**TG 20:4_28:0**

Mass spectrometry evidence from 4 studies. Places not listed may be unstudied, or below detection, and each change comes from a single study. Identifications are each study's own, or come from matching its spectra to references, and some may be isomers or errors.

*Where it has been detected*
* blood plasma (Homo sapiens); 1 study
* liver (Mus musculus); 1 study
* white adipose tissue (Myotis lucifugus); 1 study

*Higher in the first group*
* bone marrow-derived macrophages from male C57BL/6J mice | TLR4 ligand (48 h) vs no ligand, both preloaded with acetylated LDL | quantified only in TLR4 + AcLDL (n=4)
* bone marrow-derived macrophages from male C57BL/6J mice | TLR7 ligand (48 h) vs no ligand, both preloaded with acetylated LDL | quantified only in TLR7 + AcLDL (n=4)

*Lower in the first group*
* liver of adult male mice | chronic 10% CCl4 vs olive oil control | 3.7x (n=6)
* liver of adult male mice | acute 5% CCl4 vs olive oil control | 2x (n=6)